## Mycobacterium tuberculosis Rv2672 (Possible secreted protease)

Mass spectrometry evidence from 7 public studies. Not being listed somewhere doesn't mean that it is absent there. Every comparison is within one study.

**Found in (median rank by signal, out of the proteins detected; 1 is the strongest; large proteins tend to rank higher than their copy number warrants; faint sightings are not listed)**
- cultured cells  #940 of 2200 (6 studies, 310 to 1400)

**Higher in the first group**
- acid stress pH 4.5 vs pH 6.5 — culture filtrate of Mycobacterium tuberculosis clinical isolate S169 cultures — 3.2-fold (n=3)

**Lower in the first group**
- acid stress pH 4.5 vs pH 6.5 — cell lysate of Mycobacterium tuberculosis clinical isolate S169 cultures — 1.6-fold (n=3)